Interaction partners of full-length ATG7(1) in human Huh7 liver cancer cells: FLAG pull-down versus uninduced cells

ATG7 is an E1-like activating enzyme essential for autophagy: it activates ATG12 and the LC3/GABARAP family and passes them to the E2 enzymes ATG10 and ATG3, enabling LC3 lipidation on autophagosome membranes. The full-length isoform, ATG7(1), was expressed with a FLAG tag from a doxycycline-inducible construct in Huh7 hepatoma cells and purified on anti-FLAG beads. The comparison is with anti-FLAG pull-downs from the same cells left without doxycycline, so the bait is not expressed.

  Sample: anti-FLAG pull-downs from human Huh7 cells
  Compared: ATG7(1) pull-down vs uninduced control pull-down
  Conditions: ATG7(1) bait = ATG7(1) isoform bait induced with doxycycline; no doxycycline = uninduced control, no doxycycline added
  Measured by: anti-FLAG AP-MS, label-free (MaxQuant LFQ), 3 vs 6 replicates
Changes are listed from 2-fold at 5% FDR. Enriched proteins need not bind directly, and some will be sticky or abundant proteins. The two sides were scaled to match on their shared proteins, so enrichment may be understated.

Of 1357 proteins tested, 4 were enriched.

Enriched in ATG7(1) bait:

| gene | protein name | fold | same direction in |
| --- | --- | --- | --- |
| ATG7 | Ubiquitin-like modifier-activating enzyme ATG7 | 32-fold | 3/3 |
| MAP1LC3B/MAP1LC3B2 | Microtubule-associated protein 1 light chain 3 beta | 9.4-fold | 3/3 |
| GABARAPL1 | Gamma-aminobutyric acid receptor-associated protein-like 1 | 4.7-fold | 3/3 |
| ATG3 | Ubiquitin-like-conjugating enzyme ATG3 | 3.5-fold | 3/3 |

Beyond the bait, LC3B, GABARAPL1 and ATG3 stand out, which are the ATG8-family substrate and E2 enzyme that full-length ATG7 engages during LC3 lipidation.